# UXS5, UDP-glucuronic acid decarboxylase 5 in Arabidopsis thaliana

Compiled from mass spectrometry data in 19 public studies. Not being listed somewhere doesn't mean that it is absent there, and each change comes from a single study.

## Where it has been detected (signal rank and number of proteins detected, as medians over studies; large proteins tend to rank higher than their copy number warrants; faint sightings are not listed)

- mature pollen — rank 570 of 3700 (1 study)
- root — rank 1200 of 6600 (5 studies, 400 to 4100)
- seedling — rank 2000 of 6100 (5 studies, 940 to 3400)
- shoot — rank 2100 of 5300 (2 studies, 1400 to 2900)
- seed — rank 3100 of 7800 (1 study)
- whole plant — rank 2600 of 4900 (3 studies, 2200 to 4200)

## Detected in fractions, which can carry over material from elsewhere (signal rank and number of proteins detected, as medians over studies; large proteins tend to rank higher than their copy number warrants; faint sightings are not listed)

- cell suspension culture, soluble fraction — rank 120 of 6000 (1 study)
- inflorescence, nuclei-enriched extract — rank 400 of 3200 (1 study)

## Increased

- roots of Arabidopsis thaliana seedlings | G. diazotrophicus PAL5 volatiles (21 days) vs no volatiles | 2-fold (n=3)
- Arabidopsis thaliana Col-0 plants | nitrogen starvation vs control with nitrogen | 2.1-fold (n=4)
- Arabidopsis thaliana plants | nitrogen starvation vs control with nitrogen, in atg5 knockout | 1.8-fold (n=4)
- Arabidopsis thaliana plants | nitrogen starvation vs control with nitrogen, in atg7 knockout | 2-fold (n=4)
- Arabidopsis thaliana plants | nitrogen starvation vs control with nitrogen, in atg8 nine-gene mutant | 1.7-fold (n=4)

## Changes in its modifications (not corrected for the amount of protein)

- S9 phosphorylation (Q9SN95): Arabidopsis thaliana suspension cell cultures | phosphite vs phosphate-starved | 2.7-fold higher (n=3)